TUBAL3 (Tubulin alpha chain-like 3) in Homo sapiens

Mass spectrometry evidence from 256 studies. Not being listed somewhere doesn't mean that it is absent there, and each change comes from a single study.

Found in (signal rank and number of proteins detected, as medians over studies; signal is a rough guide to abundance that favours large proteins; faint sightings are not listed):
  middle temporal gyrus | no. 72 of 3200 (1 study)
  sensorimotor cortex | no. 78 of 3200 (1 study)
  HFFF2 cells | no. 150 of 6700 (1 study)
  entorhinal cortex | no. 120 of 4800 (1 study)
  HFFF2 cells (Homo sapiens with Human betaherpesvirus 5) | no. 170 of 6800 (1 study)
  CA1 region of hippocampus | no. 150 of 5300 (1 study)
  BJ fibroblasts | no. 110 of 2500 (1 study)
  MAST109 cells | no. 210 of 8700 (1 study)
  pancreatic β-like cell spheroids | no. 110 of 2400 (1 study)
  perirhinal cortex | no. 170 of 4900 (1 study)
  temporal lobe | no. 220 of 3800 (1 study)
  white matter | no. 130 of 1400 (3 studies, 62 to 1600)
  KCNR cells | no. 340 of 8700 (1 study)
  Mast97 cells | no. 370 of 8700 (1 study)
  LS1034 cells | no. 380 of 7900 (1 study)
  C-33 A cells | no. 170 of 1400 (1 study)
  occipital cortex | no. 290 of 3800 (1 study)
  myotubes | no. 330 of 4800 (1 study)
  parietal cortex | no. 300 of 3700 (1 study)
  midbrain organoids | no. 370 of 4400 (2 studies, 190 to 560)
  SiHa cells | no. 220 of 1400 (1 study)
  ovary | no. 300 of 2300 (1 study)
  cerebellum | no. 410 of 3600 (2 studies, 300 to 520)
  kidney organoids | no. 470 of 4200 (1 study)
  frontal cortex | no. 460 of 3700 (3 studies, 250 to 1400)
  cardiac microtissue | no. 450 of 3300 (1 study)
  iPSC-derived neurons | no. 650 of 6800 (4 studies, 120 to 1700)
  liver metastasis | no. 700 of 7000 (1 study)
  LGG275 astrocytoma cells | no. 740 of 5300 (1 study)
  colorectal cancer organoids | no. 820 of 6400 (1 study)
  CD8+ T cell clones | no. 550 of 2800 (1 study)
  urinary bladder | no. 600 of 3100 (2 studies, 310 to 880)
  thyroid | no. 480 of 1900 (1 study)
  neural stem cells | no. 1000 of 8400 (2 studies, 560 to 1400)
  medulla oblongata | no. 620 of 2900 (1 study)
  cardiac organoids | no. 740 of 3900 (1 study)
  PC-3 and PC-3M cells | no. 630 of 2600 (1 study)
  placenta barrier model | no. 1100 of 7000 (1 study)
  jejunal enteroids | no. 1100 of 6700 (1 study)
  fibroblasts | no. 920 of 4700 (2 studies, 340 to 1500)
  brain | no. 940 of 4700 (3 studies, 350 to 990)
  cultured cancer cells | no. 1300 of 8300 (1 study)
  PSN1 cells | no. 1400 of 8900 (1 study)
  hTERT-BJ-5ta fibroblasts | no. 700 of 2300 (1 study)
  trophectoderm-like cells | no. 1400 of 8600 (1 study)
  K562 cells | no. 1300 of 7000 (9 studies, middle half 480 to 3800)
  jejunal enterocytes | no. 1200 of 6200 (1 study)
  medulloblastoma | no. 1500 of 7700 (2 studies, 1200 to 1800)
  IMR-90 cells | no. 1500 of 7500 (1 study)
  retina | no. 1200 of 4100 (2 studies, 37 to 2300)
  hippocampus | no. 1300 of 5000 (2 studies, 150 to 2500)
  jejunal mucosa | no. 1500 of 6400 (1 study)
  heart | no. 1100 of 3200 (2 studies, 950 to 1300)
  iPSC-derived endothelial cells | no. 1600 of 6700 (1 study)
  endometrium | no. 1200 of 4000 (1 study)
  adrenal gland | no. 1600 of 6300 (3 studies, 1000 to 1700)
  medulloblastoma tumor | no. 1800 of 8300 (1 study)
  glioblastoma cells | no. 1700 of 6700 (2 studies, 1100 to 2200)
  small intestine epithelium | no. 600 of 890 (1 study)
  exocrine pancreas parenchyma | no. 1000 of 2500 (1 study)
  appendix | no. 950 of 2000 (1 study)
  drain fluid | no. 840 of 1500 (1 study)
  HT-1080 cells | no. 2000 of 8500 (2 studies, 1900 to 2100)
  colorectal tumor | no. 2200 of 10000 (1 study)
  colon | no. 1300 of 3300 (2 studies, 1100 to 1600)
  PANC-1 cells | no. 2000 of 7200 (4 studies, 180 to 6000)
  kidney tubulointerstitium | no. 2000 of 6800 (1 study)
  A375 cells | no. 2000 of 7000 (4 studies, 47 to 4200)
  HAP1 cells | no. 2000 of 7000 (5 studies, 690 to 4100)
  NCI-H1975 cells | no. 2200 of 7900 (1 study)
  liver | no. 1700 of 4800 (6 studies, 1200 to 3100)
  NCI-H2030 cells | no. 2200 of 7900 (1 study)
  A2780 cells | no. 1800 of 5000 (2 studies, 1500 to 2000)
  pancreatic stroma | no. 1100 of 2000 (1 study)
  seminal vesicle | no. 1100 of 1800 (1 study)
  MCF-7 cells | no. 2200 of 7200 (7 studies, 370 to 5200)
  LPS141 cells | no. 2400 of 8200 (1 study)
  placenta | no. 1300 of 2500 (1 study)
  testis | no. 1200 of 2000 (1 study)
  SK-MEL-147 cells | no. 2400 of 8000 (1 study)
  kidney | no. 1600 of 3800 (2 studies, 350 to 2900)
  endothelial colony forming cells | no. 2500 of 8300 (1 study)
  cerebral organoids | no. 2000 of 5800 (4 studies, 470 to 4000)
  HEK293 cells | no. 2300 of 7000 (14 studies, middle half 910 to 2900)
  A431 cells | no. 2400 of 7900 (1 study)
  SK-MEL-2 cells | no. 2500 of 8000 (1 study)
  prostate | no. 1400 of 2500 (1 study)
  SH-SY5Y cells | no. 2500 of 7900 (4 studies, 360 to 5700)
  ovarian tumor | no. 2700 of 8900 (1 study)
  meibomian gland carcinoma cells | no. 1700 of 3800 (1 study)
  BLM cells | no. 2500 of 7700 (1 study)
  iPSC-derived podocytes | no. 1700 of 3400 (1 study)
  intestinal organoid monolayers (Homo sapiens with microbial community) | no. 2300 of 6300 (1 study)
  U-87 MG cells | no. 2600 of 7900 (2 studies, 800 to 4500)
  HepG2 cells | no. 2700 of 8000 (8 studies, middle half 1700 to 3700)
  lung tumor | no. 2500 of 6600 (2 studies, 1700 to 3200)
  EA.hy926 cells | no. 2700 of 7900 (2 studies, 260 to 5200)
  KBM-7 cells | no. 2700 of 7500 (1 study)
  blood platelets | no. 1800 of 3200 (3 studies, 560 to 2700)
  MM.1S cells | no. 2600 of 6900 (2 studies, 1400 to 3800)
  differentiated neural progenitor cells | no. 2500 of 5900 (1 study)
  stem cell-derived cardiomyocyte aggregates | no. 2000 of 4000 (1 study)
  HEK293T cells | no. 2700 of 7000 (9 studies, middle half 1400 to 3100)
  MelJuso cells | no. 1900 of 3400 (1 study)
  PC-3 cells | no. 2800 of 6900 (5 studies, 730 to 6200)
  skeletal muscle | no. 2200 of 4400 (2 studies, 1900 to 2600)
  22Rv1 cells | no. 2700 of 6300 (2 studies, 2400 to 3000)
  THP-1 macrophages | no. 2400 of 4800 (2 studies, 1600 to 3200)
  breast tumor | no. 1900 of 2900 (3 studies, 310 to 4600)
  HCT116 cells | no. 2900 of 7200 (5 studies, 910 to 6800)
  hippocampal graft (Homo sapiens with Mus musculus) | no. 3000 of 7600 (1 study)
  sperm | no. 2500 of 5300 (2 studies, 1200 to 3900)
  Calu-3 cells (Homo sapiens with Severe acute respiratory syndrome coronavirus 2) | no. 3000 of 7500 (2 studies, 1200 to 4900)
  blood neutrophils | no. 2200 of 3800 (5 studies, 860 to 3100)
  hepatocytes | no. 2200 of 3500 (1 study)
  skin | no. 2700 of 5200 (1 study)
  BE(2)-C cells | no. 2200 of 3500 (1 study)
  dentate gyrus | no. 2700 of 4900 (1 study)
  Huh7 cells | no. 3300 of 7400 (4 studies, 220 to 6600)
  SW1990 cells | no. 3200 of 7000 (1 study)
  colon goblet cells | no. 3200 of 6800 (1 study)
  SQ20B cells | no. 2200 of 3200 (1 study)
  metastatic pancreatic ductal adenocarcinoma tumor | no. 3300 of 7000 (1 study)
  tumor pericytes | no. 3000 of 5600 (1 study)
  LS180 cells | no. 4200 of 11000 (1 study)
  A549 cells | no. 3600 of 7900 (5 studies, 1900 to 4600)
  A549-ACE2 cells | no. 3100 of 5700 (1 study)
  stratum corneum | no. 2400 of 3500 (1 study)
  HUVEC | no. 3600 of 7700 (2 studies, 2100 to 5200)
  RKO cells | no. 3000 of 5100 (2 studies, 860 to 5100)
  SK-N-BE(2) cells | no. 3200 of 6000 (1 study)
  A549-ACE2 cells (Homo sapiens with Severe acute respiratory syndrome coronavirus 2) | no. 3100 of 5700 (1 study)
  MCF10A cells | no. 3600 of 7300 (2 studies, 2300 to 4900)
  synovial fibroblasts | no. 3200 of 6000 (1 study)
  BT-474 cells | no. 3800 of 8000 (2 studies, 670 to 6900)
  OECM-1 cells | no. 3500 of 6700 (1 study)
  dental pulp stem cells | no. 2800 of 4400 (1 study)
  mammary xenograft tumor (Homo sapiens with Mus musculus) | no. 3900 of 8100 (1 study)
  T24 cells | no. 3800 of 7700 (2 studies, 3600 to 3900)
  bone marrow mesenchymal stromal cells | no. 3000 of 4800 (2 studies, 2500 to 3600)
  Panc 10.05 cells | no. 3200 of 5500 (1 study)
  DLD-1 cells | no. 4000 of 8100 (2 studies, 3200 to 4800)
  BJ-5ta cells | no. 3600 of 6400 (1 study)
  lymphoma cell lines | no. 4300 of 9100 (1 study)
  intestinal epithelial cell monolayers | no. 3400 of 5500 (1 study)
  Caco-2 cells | no. 3600 of 6300 (2 studies, 2900 to 4400)
  colorectal adenoma | no. 3300 of 5200 (2 studies, 3000 to 3600)
  enteroids | no. 3700 of 6300 (1 study)
  A549 cells (Homo sapiens with Simian adenovirus Y25 with Severe acute respiratory syndrome coronavirus 2) | no. 3700 of 6400 (1 study)
  A549-ACE2 cells (Homo sapiens with Severe acute respiratory syndrome-related coronavirus) | no. 3500 of 5700 (1 study)
  NT2-D1 cells | no. 3300 of 4800 (1 study)
  AsPC-1 cells | no. 3900 of 6700 (1 study)
  induced neurons | no. 3900 of 6500 (2 studies, 1900 to 6000)
  gastric cancer cell lines | no. 4200 of 7500 (1 study)
  prefrontal cortex | no. 4600 of 8500 (1 study)
  breast | no. 3800 of 5900 (1 study)
  LM2 cells | no. 4300 of 7400 (1 study)
  heart left ventricle | no. 3700 of 5500 (1 study)
  LNCaP cells | no. 4400 of 7700 (2 studies, 2700 to 6100)
  Caco-2 cells (Homo sapiens with Severe acute respiratory syndrome coronavirus 2) | no. 4300 of 7400 (1 study)
  SNU-423 cells | no. 4100 of 6600 (1 study)
  Hep3B2.1-7 cells | no. 4100 of 6600 (1 study)
  GAMG cells | no. 4400 of 7400 (1 study)
  Ewing sarcoma xenograft tumors (Homo sapiens with Mus musculus) | no. 3900 of 5600 (1 study)
  MRC-5 cells | no. 4000 of 5900 (1 study)
  HaCaT cells | no. 4900 of 9000 (2 studies, 4600 to 5200)
  TT cells | no. 4700 of 8100 (1 study)
  293T cells | no. 4600 of 7600 (1 study)
  patient-derived tumoroids | no. 4300 of 6600 (1 study)
  SW1463 cells | no. 5000 of 8600 (1 study)
  NCI-H660 cells | no. 5200 of 9500 (1 study)
  293T cells (Homo sapiens with Severe acute respiratory syndrome coronavirus 2) | no. 4700 of 7600 (1 study)
  GP2d cells | no. 4200 of 6200 (1 study)
  lung | no. 5200 of 8800 (1 study)
  colon organoids | no. 4600 of 6800 (1 study)
  HT-29 cells | no. 5200 of 8600 (2 studies, 4800 to 5700)
  Huh7 cells (Homo sapiens with Severe acute respiratory syndrome coronavirus 2) | no. 5100 of 7600 (1 study)
  iPSC-derived astrocytes (Homo sapiens with JC polyomavirus) | no. 5200 of 7600 (1 study)
  iPSC-derived dopaminergic neurons | no. 5800 of 8800 (1 study)
  SK-MEL-28 cells | no. 7000 of 11000 (1 study)

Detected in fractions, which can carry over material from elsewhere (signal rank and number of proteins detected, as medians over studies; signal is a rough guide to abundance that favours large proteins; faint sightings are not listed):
  retina, extracellular vesicles | no. 30 of 1300 (1 study)
  middle frontal gyrus, membranes | no. 43 of 1700 (1 study)
  T cells, extracellular vesicles | no. 51 of 560 (1 study)
  HCT116 cells, extracellular vesicles | no. 57 of 630 (1 study)
  NCCIT cells, membranes | no. 140 of 3400 (1 study)
  IMR-90 cells, insoluble fraction | no. 380 of 7300 (1 study)
  Jurkat cells, extracellular vesicles | no. 270 of 3600 (1 study)
  fetal cortex cerebroids, insoluble extracellular matrix fraction | no. 270 of 2500 (1 study)
  BJ fibroblasts, protein aggregates | no. 280 of 1500 (1 study)
  H69AR cells, membranes | no. 230 of 830 (1 study)
  fetal cortex cerebroids, soluble ECM fraction | no. 460 of 2800 (1 study)
  LS1034 cells, culture medium | no. 690 of 5700 (1 study)
  HEK293T cells, lysosomes | no. 760 of 2700 (1 study)
  IMR-90 cells, soluble fraction | no. 1800 of 7100 (1 study)

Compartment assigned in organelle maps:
  cytosol | iNeurons, A549 cells

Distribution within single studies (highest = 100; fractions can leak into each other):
  NCI-H1975 cells 100, NCI-H2030 cells 96, A431 cells 86, SK-MEL-147 cells 82, down to K562 cells 24
  SW1990 cells 100, Panc 10.05 cells 91, AsPC-1 cells 66, HPAC cells 36, down to PANC-1 cells 17
  fractions of MDA-MB-231 cells: blebbisomes 100, small extracellular vesicles 87, motile vesicles 75, large extracellular vesicles 17

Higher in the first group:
  human A673 Ewing sarcoma cells | 3D culture vs 2D adherent culture, control shGFP cells | 1.3× (n=3)
  concentrated conditioned medium of human bone marrow-derived multipotent stromal cells cultured in serum-free medium | CHIR99021 plus IFN-gamma vs untreated | 1.7× (n=4)
  human Calu-3 cells | SARS-CoV-2 infection (24 h) vs mock | 1.9× (n=3)
  human HEK293T cells | MG132 vs DMSO in cysteine-free medium | 1.9× (n=4)
  human KOLF2.1J iPSCs differentiated into neurons in culture | day 3 of neuronal differentiation vs undifferentiated iPSCs | 3.1× (n=5)
  human KOLF2.1J iPSCs differentiated into neurons in culture | day 7 of neuronal differentiation vs undifferentiated iPSCs | 9.7× (n=5)
  human KOLF2.1J iPSCs differentiated into neurons in culture | day 10 of neuronal differentiation vs undifferentiated iPSCs | 52× (n=5)
  human KOLF2.1J iPSCs differentiated into neurons in culture | day 14 of neuronal differentiation vs undifferentiated iPSCs | 60× (n=5); this study has 2 more such comparisons
  WHO grade I meningioma tumour tissue from patients | formalin-fixed paraffin-embedded vs fresh frozen preservation | 3.2× (n=8)
  human SH-SY5Y neuroblastoma cells | retinoic acid then retinoic acid plus TPA in 10% FBS for 6 days vs undifferentiated | 2.1× (n=3)
  human SH-SY5Y neuroblastoma cells | retinoic acid then retinoic acid plus TPA in 3% FBS for 6 days vs undifferentiated | 2.5× (n=3)
  formalin-fixed paraffin-embedded testis biopsies from men with azoospermia | Sertoli cell only syndrome vs hypospermatogenesis | 1.6× (n=9)

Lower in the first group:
  human A375 melanoma cells | gemcitabine (20 nM, 24 h) vs untreated | 2× (n=3)
  cultured human cells | STM METTL3 inhibitor vs DMSO | 1.3× (n=4)
  NP-40-soluble fraction of human IMR90 lung fibroblasts | replicative senescent vs proliferative, both ATP-supplemented | 1.8× (n=4)
  proliferative early-passage human IMR90 lung fibroblasts | hydrogen peroxide (2 h, lysed 24 h later) vs untreated | 2.2× (n=3)
  human induced pluripotent stem cells differentiated into keratinocytes in culture | day 17 of differentiation vs day 0 | 1.7× (n=5)
  human Ff-I01 iPSCs differentiated into hepatocyte-like cells in 2D culture | day 4 of differentiation vs day 0 iPSCs | 4.6× (n=2)
  human Ff-I01 iPSCs differentiated into hepatocyte-like cells in 2D culture | day 7 of differentiation vs day 0 iPSCs | 7.8× (n=3)
  human Ff-I01 iPSCs differentiated into hepatocyte-like cells in 2D culture | day 9 of differentiation vs day 0 iPSCs | 6.8× (n=3)
  human Ff-I01 iPSCs differentiated into hepatocyte-like cells in 2D culture | day 11 of differentiation vs day 0 iPSCs | 8.6× (n=3); this study has 3 more such comparisons
  human LNCaP cells grown in charcoal-stripped serum medium | 10 nM R1881 vs ethanol vehicle | 1.5× (n=3)
  mitochondria isolated from human MCF-7 cells | hypoxia (1% O2) vs normoxia | 2.9×
  human MCF7 breast cancer cells | tamoxifen-resistant (TAMR) vs parental, both serum-starved and unstimulated | 1.6× (n=3)
  human MIA PaCa-2 pancreatic cancer cells | JPH203 vs untreated | 1.6× (n=3)
  tissue-engineered human veins | reconditioning with whole blood vs decellularized | 2× (n=15)

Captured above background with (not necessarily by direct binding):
  streptavidin pull-downs of APEX-ABCC4 proximity labeling in ABCC4-knockout HEK293 cells | APEX-ABCC4 vs knockout cells without APEX construct, DMSO-treated | quantified only in ABCC4 DMSO (n=2)
  streptavidin pull-downs of probe-labelled HEK293 cell lysate | alkyne probe ABP816 pull-down vs DMSO | quantified only in Probe ABP816 (n=3)
  anti-FLAG pull-downs from human HEK-293 cells | full-length MAGOH pull-down vs anti-FLAG control | quantified only in MAGOH full length (n=3)
  anti-FLAG pull-downs from human HEK-293 cells | MAGOH-Δ37 pull-down vs anti-FLAG control | quantified only in MAGOH-Δ37 (n=3)
  streptavidin pull-downs of biotinylated proteins from human HEK293T cells | split TurboID tau repeat domain proximity labeling vs mock transfection | quantified only in split TurboID TauRD (n=6)
  Strep-Tactin pull-downs from human HEK293T cells | AKAP2 pull-down vs empty vector pull-down | quantified only in AKAP2 bait (n=3)
  anti-ITM2B immunoprecipitates from post-mortem human retina | mouse anti-ITM2B pull-down vs mouse IgG control | 2.6× (n=3, technical repeats)

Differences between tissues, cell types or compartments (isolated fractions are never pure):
  human neural stem cells | nucleus vs whole cell input | 1.6× lower (n=4)
  human neural stem cells | nucleus vs cytosol | 2× lower (n=4)
  Homo sapiens white matter | purified myelin vs white matter homogenate | 2.3× lower (n=2)

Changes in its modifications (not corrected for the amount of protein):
  Y110 phosphorylation (A6NHL2): human BL-2 Burkitt lymphoma cells | 30 min anti-IgM stimulation vs unstimulated, both with DMSO solvent | 2.7× higher (n=2)